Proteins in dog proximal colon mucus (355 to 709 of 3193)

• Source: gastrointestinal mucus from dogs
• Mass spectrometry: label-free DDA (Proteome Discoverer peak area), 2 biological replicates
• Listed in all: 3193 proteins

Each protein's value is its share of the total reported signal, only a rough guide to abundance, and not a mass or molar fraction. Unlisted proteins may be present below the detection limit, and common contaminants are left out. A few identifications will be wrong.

Gene name,Protein name,Share (%),Seen in
A0A5F4CUF9,"Succinate dehydrogenase [ubiquinone] iron-sulfur subunit, mitochondrial",0.044,2/2
C30H15orf48,Chromosome 30 C15orf48 homolog,0.044,2/2
CRYZ,PKS_ER domain-containing protein,0.044,2/2
A0A5F4C4I9,Uncharacterized protein,0.044,2/2
RPL7,Uncharacterized protein,0.043,2/2
RPL7A,60S ribosomal protein L7a,0.043,2/2
ANXA7,Annexin,0.043,2/2
J9NXN8,Uncharacterized protein,0.043,2/2
RPL11,Ribosomal protein L11,0.043,2/2
PYGB,"Alpha-1,4 glucan phosphorylase",0.043,2/2
PRDX4,Peroxiredoxin,0.042,2/2
UBA1,Ubiquitin like modifier activating enzyme 1,0.042,2/2
MVP,Uncharacterized protein,0.042,2/2
LOC610164,Uncharacterized protein,0.042,2/2
STOM,Stomatin,0.042,2/2
PPA1,Uncharacterized protein,0.041,2/2
CYB5R3,NADH-cytochrome b5 reductase,0.041,2/2
ARPC5,Actin-related protein 2/3 complex subunit 5,0.041,2/2
HNRNPF,Heterogeneous nuclear ribonucleoprotein F,0.041,2/2
A0A5F4BSW0,Uncharacterized protein,0.041,2/2
PSME1,Proteasome activator subunit 1,0.04,2/2
C1QBP,Complement C1q binding protein,0.04,2/2
ACTR3,Actin related protein 3,0.04,2/2
HNRNPA1,Uncharacterized protein,0.04,2/2
B2M,Beta-2-microglobulin,0.04,2/2
EEF1B2,Eukaryotic translation elongation factor 1 beta 2,0.04,2/2
HNRNPH1,Heterogeneous nuclear ribonucleoprotein H1,0.039,2/2
JUP,Uncharacterized protein,0.039,2/2
ACTN3,Actinin alpha 3,0.039,2/2
EFHD1,EF-hand domain family member D1,0.039,2/2
CTNND1,Catenin delta 1,0.039,2/2
ACSF2,Acyl-CoA synthetase family member 2,0.039,2/2
CEACAM28,Uncharacterized protein,0.039,2/2
APBB1,Amyloid beta precursor protein binding family B member 1,0.039,2/2
ECHS1,"Enoyl-CoA hydratase, short chain 1",0.039,2/2
LOC479668,Haptoglobin,0.039,2/2
RPS26,40S ribosomal protein S26,0.038,2/2
GNG12,Guanine nucleotide-binding protein subunit gamma,0.038,2/2
RAN,GTP-binding nuclear protein Ran,0.038,2/2
F1PX22,ATP synthase subunit alpha,0.038,2/2
CDHR2,Cadherin related family member 2,0.038,2/2
ANXA11,Annexin,0.038,2/2
A0A5F4DCY9,Ig-like domain-containing protein,0.038,2/2
GOT2,Aspartate aminotransferase,0.038,2/2
CD79A,Uncharacterized protein,0.038,2/2
TFPT,TCF3 fusion partner,0.037,2/2
HPGD,15-hydroxyprostaglandin dehydrogenase,0.037,2/2
TKFC,Triokinase and FMN cyclase,0.037,2/2
CAPZA2,F-actin-capping protein subunit alpha-2,0.037,2/2
CAPZA1,F-actin-capping protein subunit alpha,0.037,2/2
RPL18,Ribosomal protein L18,0.037,2/2
PHB,Prohibitin,0.036,2/2
RPLP0,60S acidic ribosomal protein P0,0.036,2/2
NDUFS3,NADH:ubiquinone oxidoreductase core subunit S3,0.036,2/2
ALDH1A3,Aldehyde dehydrogenase 1 family member A3,0.036,2/2
TTR,Transthyretin,0.036,2/2
DLST,Dihydrolipoamide S-succinyltransferase,0.036,2/2
ATP5PB,ATP synthase peripheral stalk-membrane subunit b,0.035,2/2
J9P8Z3,"ATP synthase subunit d, mitochondrial",0.035,2/2
EFHD2,EF-hand domain family member D2,0.035,2/2
CA4,Carbonic anhydrase,0.035,2/2
NDUFS1,NADH:ubiquinone oxidoreductase core subunit S1,0.034,2/2
LOC474938,Uncharacterized protein,0.034,2/2
ABAT,4-aminobutyrate aminotransferase,0.034,2/2
PYCARD,PYD and CARD domain containing,0.034,2/2
E2RLZ4,60S acidic ribosomal protein P0,0.034,2/2
RPS24,40S ribosomal protein S24,0.034,2/2
CTNNB1,Catenin beta-1,0.034,2/2
ATP5O,Mitochondrial ATP synthase subunit OSCP subunit,0.034,2/2
IMPA1,Inositol-1-monophosphatase,0.034,2/2
MYL3,Myosin light chain 3,0.034,2/2
RPN2,Dolichyl-diphosphooligosaccharide--protein glycosyltransferase subunit 2,0.034,2/2
XPNPEP2,X-prolyl aminopeptidase 2,0.034,2/2
RPL22,Ribosomal protein L22,0.033,2/2
RPS4X,40S ribosomal protein S4,0.033,2/2
FUCA1,Alpha-L-fucosidase,0.033,2/2
ACTR1A,Alpha-centractin,0.033,2/2
PSMB3,Proteasome subunit beta,0.033,2/2
CKMT2,"Creatine kinase, mitochondrial 2",0.033,2/2
MYL1,Myosin light chain 1,0.033,2/2
SCIN,Scinderin,0.033,2/2
A0A5F4C0Q5,TPR_REGION domain-containing protein,0.032,2/2
NDUFV2,NADH dehydrogenase [ubiquinone] flavoprotein 2,0.032,2/2
SERPINB6,Serpin family B member 6,0.032,2/2
LOC475521,Peptidase S1 domain-containing protein,0.032,2/2
HNRNPD,Heterogeneous nuclear ribonucleoprotein D,0.032,2/2
MYO7B,Myosin VIIB,0.032,2/2
PYGL,"Alpha-1,4 glucan phosphorylase",0.032,2/2
GLO1,Lactoylglutathione lyase,0.032,2/2
PSMA7,Proteasome endopeptidase complex,0.032,2/2
DNPEP,Aspartyl aminopeptidase,0.032,2/2
RPS20,Ribosomal_S10 domain-containing protein,0.031,2/2
NDUFB10,NADH:ubiquinone oxidoreductase subunit B10,0.031,2/2
ERLIN2,ER lipid raft associated 2,0.031,2/2
AIFM1,Apoptosis inducing factor mitochondria associated 1,0.031,2/2
A0A5F4C461,S5 DRBM domain-containing protein,0.031,2/2
RPS25,40S ribosomal protein S25,0.031,2/2
RPS6,40S ribosomal protein S6,0.03,2/2
A0A5F4DCP5,Uncharacterized protein,0.03,2/2
SERPINB5,Serpin family B member 5,0.03,2/2
PTBP1,Polypyrimidine tract binding protein 1,0.03,2/2
CORO1B,Coronin,0.03,2/2
A1BG,Alpha-1-B glycoprotein,0.03,2/2
PDXDC1,Pyridoxal dependent decarboxylase domain containing 1,0.03,2/2
J9P9D9,Nucleoside diphosphate kinase,0.03,2/2
RAP1A,"RAP1A, member of RAS oncogene family",0.03,2/2
KRT222,IF rod domain-containing protein,0.029,2/2
A0A5K1U997,Ribosomal_L14e domain-containing protein,0.029,2/2
TXNDC5,Thioredoxin domain containing 5,0.029,2/2
CASQ1,Calsequestrin,0.029,1/2
COPB2,Coatomer subunit beta',0.029,2/2
PDHB,Pyruvate dehydrogenase E1 component subunit beta,0.029,2/2
J9PB83,FABP domain-containing protein,0.029,2/2
CKB,Creatine kinase B-type,0.029,2/2
CYB5A,Cytochrome b5 heme-binding domain-containing protein,0.029,2/2
RPL8,Ribosomal protein L8,0.029,2/2
PTGR1,Prostaglandin reductase 1,0.029,2/2
PSME2,Proteasome activator subunit 2,0.029,2/2
RAP1B,"RAP1B, member of RAS oncogene family",0.029,2/2
ATP2A1,Calcium-transporting ATPase,0.029,2/2
ALDH1A2,Aldedh domain-containing protein,0.029,2/2
RPL9,Ribosomal protein L9,0.029,2/2
GOT1,Aspartate aminotransferase,0.029,2/2
ATP2A2,Calcium-transporting ATPase,0.029,2/2
COPA,Coatomer subunit alpha,0.028,2/2
PSMB1,Proteasome subunit beta,0.028,2/2
RPS18,40S ribosomal protein S18,0.028,2/2
RHOA,Transforming protein RhoA,0.028,2/2
RPLP2,Uncharacterized protein,0.028,2/2
DYNLL2,Dynein light chain,0.028,2/2
SLC2A5,Solute carrier family 2 member 5,0.028,2/2
SOD2,Superoxide dismutase,0.028,2/2
A0A5F4BWZ1,Tr-type G domain-containing protein,0.028,2/2
IMMT,MICOS complex subunit MIC60,0.028,2/2
TAX1BP3,Tax1-binding protein 3,0.028,2/2
SORD,Sorbitol dehydrogenase,0.028,2/2
DSP,Desmoplakin,0.027,2/2
ETFB,Electron transfer flavoprotein subunit beta,0.027,2/2
MEP1B,Meprin A subunit,0.027,2/2
SLC6A19,Transporter,0.027,2/2
NME1,Nucleoside diphosphate kinase A,0.027,2/2
SRSF3,Serine and arginine rich splicing factor 3,0.027,2/2
SMS,Spermine synthase,0.027,2/2
SRSF7,Serine and arginine rich splicing factor 7,0.027,2/2
HNRNPU,Heterogeneous nuclear ribonucleoprotein U,0.027,2/2
TMPO,Thymopoietin,0.027,2/2
J9JHW4,Proteasome endopeptidase complex,0.027,2/2
MYO1D,Unconventional myosin-Id,0.027,2/2
ECI1,Enoyl-CoA delta isomerase 1,0.027,2/2
CPT2,Carnitine palmitoyltransferase 2,0.027,2/2
EEF1D,Eukaryotic translation elongation factor 1 delta,0.027,2/2
NACA,Nascent polypeptide associated complex subunit alpha 2,0.026,2/2
PPP1CC,Serine/threonine-protein phosphatase,0.026,2/2
ACE2,Angiotensin-converting enzyme,0.026,2/2
NASP,Nuclear autoantigenic sperm protein,0.026,2/2
PPP1CB,Serine/threonine-protein phosphatase,0.026,2/2
PYGM,"Alpha-1,4 glucan phosphorylase",0.026,2/2
PSMA1,Proteasome subunit alpha type,0.026,2/2
GPD1L,Glycerol-3-phosphate dehydrogenase,0.026,2/2
GCLC,Glutamate-cysteine ligase catalytic subunit,0.026,2/2
CDC123,Cell division cycle 123,0.026,2/2
ANXA3,Annexin,0.026,2/2
SDHA,"Succinate dehydrogenase [ubiquinone] flavoprotein subunit, mitochondrial",0.026,2/2
HMGCS2,3-hydroxy-3-methylglutaryl coenzyme A synthase,0.026,2/2
A0A5F4CVW0,OxoGdeHyase_C domain-containing protein,0.026,2/2
GDPD3,Glycerophosphodiester phosphodiesterase domain containing 3,0.026,2/2
J9P4I5,Nucleoside diphosphate kinase,0.026,2/2
ATP2A3,Calcium-transporting ATPase,0.025,2/2
EIF4H,Eukaryotic translation initiation factor 4H,0.025,1/2
SFPQ,Splicing factor proline and glutamine rich,0.025,2/2
A0A5F4C4S8,Gp_dh_C domain-containing protein,0.025,2/2
ERLIN1,ER lipid raft associated 1,0.025,2/2
TWF1,Twinfilin actin binding protein 1,0.025,2/2
YBX1,Y-box binding protein 1,0.025,2/2
PPP1CA,Serine/threonine-protein phosphatase,0.025,2/2
HSPA4,Heat shock 70 kDa protein 4,0.025,2/2
A0A5F4C6D8,GTP-binding nuclear protein Ran,0.025,2/2
APMAP,Adipocyte plasma membrane associated protein,0.025,2/2
PFKL,ATP-dependent 6-phosphofructokinase,0.025,2/2
SH3BGRL3,SH3 domain binding glutamate rich protein like 3,0.025,2/2
NME2,Nucleoside diphosphate kinase,0.025,2/2
UQCRB,Cytochrome b-c1 complex subunit 7,0.024,2/2
LETM1,Leucine zipper and EF-hand containing transmembrane protein 1,0.024,2/2
PDHA1,"Pyruvate dehydrogenase E1 component subunit alpha, somatic form",0.024,2/2
AK2,"Adenylate kinase 2, mitochondrial",0.024,2/2
TSTD3,Thiosulfate sulfurtransferase like domain containing 3,0.024,2/2
SUCLA2,Succinate--CoA ligase,0.024,2/2
SPTAN1,"Spectrin alpha, non-erythrocytic 1",0.024,2/2
RPL13,60S ribosomal protein L13,0.024,2/2
HNRNPC,RRM domain-containing protein,0.024,2/2
PFKP,6-phosphofructokinase,0.024,2/2
TUBAL3,Tubulin alpha chain,0.023,2/2
UBQLN1,Ubiquilin 1,0.023,2/2
RPS23,Ribosomal protein S23,0.023,2/2
GALK1,Galactokinase,0.023,2/2
PSMB4,Proteasome subunit beta,0.023,2/2
ALDH5A1,Succinate-semialdehyde dehydrogenase,0.023,2/2
SSR1,Translocon-associated protein subunit alpha,0.023,2/2
COTL1,Coactosin like F-actin binding protein 1,0.023,2/2
MTHFD1,"Methylenetetrahydrofolate dehydrogenase, cyclohydrolase and formyltetrahydrofolate synthetase 1",0.023,2/2
ESD,S-formylglutathione hydrolase,0.023,2/2
LRPPRC,Leucine rich pentatricopeptide repeat containing,0.023,2/2
DYNLRB1,Dynein light chain roadblock-type 1,0.023,2/2
VCL,Vinculin,0.023,2/2
ALDH6A1,Aldehyde dehydrogenase 6 family member A1,0.023,2/2
LOC608055,Uncharacterized protein,0.023,2/2
COPB1,Coatomer subunit beta,0.023,2/2
MTAP,S-methyl-5'-thioadenosine phosphorylase,0.023,2/2
DLAT,Acetyltransferase component of pyruvate dehydrogenase complex,0.023,2/2
SULT1C4,Sulfotransferase,0.023,2/2
SPTBN1,Spectrin beta chain,0.023,2/2
NDUFB11,NADH:ubiquinone oxidoreductase subunit B11,0.023,2/2
H3-3A,Histone H3,0.023,2/2
A0A5F4C4Z4,Uncharacterized protein,0.023,2/2
EPB41L3,Erythrocyte membrane protein band 4.1 like 3,0.023,2/2
OGDH,Transket_pyr domain-containing protein,0.023,2/2
NIBAN2,Niban apoptosis regulator 2,0.023,2/2
NNT,Nicotinamide nucleotide transhydrogenase,0.023,2/2
COPE,Coatomer subunit epsilon,0.023,2/2
RPL10A,Ribosomal protein,0.023,2/2
PGM2,Phosphoglucomutase 2,0.023,2/2
SCP2,Sterol carrier protein 2,0.023,2/2
SET,Uncharacterized protein,0.022,2/2
APRT,Adenine phosphoribosyltransferase,0.022,2/2
RAC1,Ras-related C3 botulinum toxin substrate 1,0.022,2/2
RHOC,Uncharacterized protein,0.022,2/2
DDOST,Dolichyl-diphosphooligosaccharide--protein glycosyltransferase 48 kDa subunit,0.022,2/2
ERP29,Endoplasmic reticulum protein 29,0.022,2/2
A0A5F4D1J7,Uncharacterized protein,0.022,2/2
DYNC1H1,Dynein cytoplasmic 1 heavy chain 1,0.022,2/2
TGOLN2,Uncharacterized protein,0.022,2/2
TMED2,Transmembrane p24 trafficking protein 2,0.021,2/2
RPL17-C18orf32,RPL17-C18orf32 readthrough,0.021,2/2
PHB2,Prohibitin,0.021,2/2
GPD2,Glycerol-3-phosphate dehydrogenase,0.021,2/2
J9P9X2,Prohibitin,0.021,2/2
DYRK1B,Dual specificity tyrosine phosphorylation regulated kinase 1B,0.021,2/2
LDHB,L-lactate dehydrogenase,0.021,2/2
RAB11B,"RAB11B, member RAS oncogene family",0.021,2/2
BLMH,Bleomycin hydrolase,0.021,2/2
TOM1L1,Target of myb1 like 1 membrane trafficking protein,0.021,2/2
CAPN1,Calpain 1,0.021,2/2
HDGF,Heparin binding growth factor,0.021,2/2
NAALADL1,N-acetylated alpha-linked acidic dipeptidase like 1,0.021,2/2
GLOD4,Glyoxalase domain containing 4,0.021,2/2
ARCN1,Coatomer subunit delta,0.021,2/2
CLIC4,Chloride intracellular channel protein,0.021,2/2
FAM3D,Family with sequence similarity 3 member D,0.021,2/2
LOC491817,Uncharacterized protein,0.021,2/2
E2RJ54,Uncharacterized protein,0.02,2/2
PSMA5,Proteasome subunit alpha type,0.02,2/2
J9P3Q3,UBIQUITIN_CONJUGAT_2 domain-containing protein,0.02,2/2
RPL27,60S ribosomal protein L27,0.02,2/2
LOC611915,Uncharacterized protein,0.02,2/2
RACK1,Receptor for activated C kinase 1,0.02,2/2
RBP2,Retinol binding protein 2,0.02,2/2
HNRNPH2,Heterogeneous nuclear ribonucleoprotein H2,0.02,2/2
TPD52,Uncharacterized protein,0.02,2/2
PRDX5,Redoxin domain-containing protein,0.02,2/2
PRKAR2A,Protein kinase cAMP-dependent type II regulatory subunit alpha,0.02,2/2
PSMA6,Proteasome subunit alpha type,0.02,2/2
PSMA8,Proteasome subunit alpha type,0.02,2/2
RPS7,40S ribosomal protein S7,0.02,2/2
MACROH2A1,Core histone macro-H2A,0.02,2/2
MAPK3,Mitogen-activated protein kinase,0.019,2/2
AGPAT1,1-acyl-sn-glycerol-3-phosphate acyltransferase,0.019,2/2
NDUFA2,NADH dehydrogenase [ubiquinone] 1 alpha subcomplex subunit 2,0.019,2/2
XDH,Xanthine dehydrogenase,0.019,2/2
RPL6,60S ribosomal protein L6,0.019,2/2
DNM2,Dynamin 2,0.019,2/2
CCT4,T-complex protein 1 subunit delta,0.019,2/2
RNPEP,Arginyl aminopeptidase,0.019,2/2
HNRNPL,Heterogeneous nuclear ribonucleoprotein L,0.019,2/2
RAB5C,Ras-related protein Rab-5C,0.019,2/2
J9P7Y9,Uncharacterized protein,0.019,2/2
CCT8,Chaperonin containing TCP1 subunit 8,0.019,2/2
HSDL2,Hydroxysteroid dehydrogenase like 2,0.019,2/2
ESRP2,Epithelial splicing regulatory protein 2,0.019,1/2
FLNC,Filamin C,0.019,2/2
A0A5F4CWK7,Ig-like domain-containing protein,0.019,2/2
AP1B1,AP complex subunit beta,0.019,2/2
MLEC,Malectin,0.018,2/2
F1PR84,Mitogen-activated protein kinase,0.018,2/2
LOC482600,"ATP synthase subunit d, mitochondrial",0.018,2/2
NCL,Nucleolin,0.018,2/2
PARK7,Parkinsonism associated deglycase,0.018,2/2
RPL12,60S ribosomal protein L12,0.018,2/2
NDUFS2,NADH:ubiquinone oxidoreductase core subunit S2,0.018,2/2
OLFM4,Olfactomedin 4,0.018,2/2
LOC480491,"GTP:AMP phosphotransferase AK3, mitochondrial",0.018,2/2
NDUFA10,"NADH dehydrogenase [ubiquinone] 1 alpha subcomplex subunit 10, mitochondrial",0.018,2/2
RRBP1,Ribosome-binding protein 1,0.018,2/2
NPEPPS,Aminopeptidase,0.018,2/2
ITGA6,Integrin subunit alpha 6,0.018,2/2
SFXN1,Sidoreflexin,0.018,2/2
AP2B1,AP complex subunit beta,0.018,2/2
PSMA2,Proteasome subunit alpha type,0.018,2/2
LYPD8,LY6/PLAUR domain containing 8,0.018,2/2
CCT6A,Chaperonin containing TCP1 subunit 6A,0.018,2/2
A0A5F4C9T4,S5 DRBM domain-containing protein,0.018,2/2
MGST3,Microsomal glutathione S-transferase 3,0.018,2/2
DSG2,Desmoglein-3,0.018,2/2
YBX3,Y-box binding protein 3,0.018,2/2
ARPC1B,Actin-related protein 2/3 complex subunit,0.018,2/2
TSTA3,Tissue specific transplantation antigen P35B,0.017,2/2
TXNRD1,Thioredoxin reductase 1,0.017,2/2
RAB5B,"RAB5B, member RAS oncogene family",0.017,2/2
AGPAT2,1-acyl-sn-glycerol-3-phosphate acyltransferase,0.017,2/2
RPS12,40S ribosomal protein S12,0.017,2/2
GNB1,Guanine nucleotide-binding protein G(I)/G(S)/G(T) subunit beta-1,0.017,2/2
TPMT,Thiopurine S-methyltransferase,0.017,2/2
RPS15A,Uncharacterized protein,0.017,2/2
J9PB41,Peroxiredoxin,0.017,2/2
SRI,Sorcin,0.017,2/2
GALK2,Galactokinase 2,0.017,2/2
MAPK1,Mitogen-activated protein kinase,0.017,2/2
HIBCH,"3-hydroxyisobutyryl-CoA hydrolase, mitochondrial",0.017,2/2
BLVRB,Biliverdin reductase B,0.017,2/2
NARS1,Asparaginyl-tRNA synthetase,0.017,2/2
RIDA,Reactive intermediate imine deaminase A homolog,0.017,2/2
SARS1,Seryl-tRNA synthetase,0.016,2/2
SUB1,SUB1 regulator of transcription,0.016,2/2
RRAS,RAS related,0.016,2/2
ABCB1,ATP binding cassette subfamily B member 1,0.016,2/2
PCBP2,Uncharacterized protein,0.016,2/2
EIF5A,Eukaryotic translation initiation factor 5A,0.016,2/2
DCTN2,Dynactin subunit 2,0.016,2/2
GALE,UDP-glucose 4-epimerase,0.016,2/2
RRAS2,RAS related 2,0.016,2/2
LMAN2,Vesicular integral-membrane protein VIP36,0.016,2/2
ITGB4,Integrin beta,0.016,2/2
SEC31A,"SEC31 homolog A, COPII coat complex component",0.016,2/2
RPS6KA1,Ribosomal protein S6 kinase,0.016,2/2
SLC4A4,Anion exchange protein,0.016,2/2
USH1C,USH1 protein network component harmonin,0.016,2/2
CCT2,Chaperonin containing TCP1 subunit 2,0.016,2/2
ALDH9A1,Aldehyde dehydrogenase 9 family member A1,0.016,2/2
SLC25A10,Uncharacterized protein,0.016,2/2
CPNE8,Copine 8,0.016,2/2
HK1,Hexokinase 1,0.016,2/2
PDCD6IP,Programmed cell death 6 interacting protein,0.016,2/2
NDUFS7,NADH:ubiquinone oxidoreductase core subunit S7,0.016,2/2
CPT1A,Uncharacterized protein,0.016,2/2
COMT,Catechol O-methyltransferase,0.015,2/2
TXN2,Thioredoxin 2,0.015,2/2
CCT7,T-complex protein 1 subunit eta,0.015,2/2
PPP2CA,Serine/threonine-protein phosphatase,0.015,2/2
PPP2R1A,Protein phosphatase 2 scaffold subunit Aalpha,0.015,2/2
NDRG1,N-myc downstream regulated 1,0.015,2/2
HNRNPA0,Heterogeneous nuclear ribonucleoprotein A0,0.015,2/2
ARHGAP1,Cdc42 GTPase-activating protein,0.015,2/2
CGN,Cingulin,0.015,2/2
CCT5,Chaperonin containing TCP1 subunit 5,0.015,2/2
IDE,Insulin degrading enzyme,0.015,2/2
PDLIM1,PDZ and LIM domain 1,0.015,2/2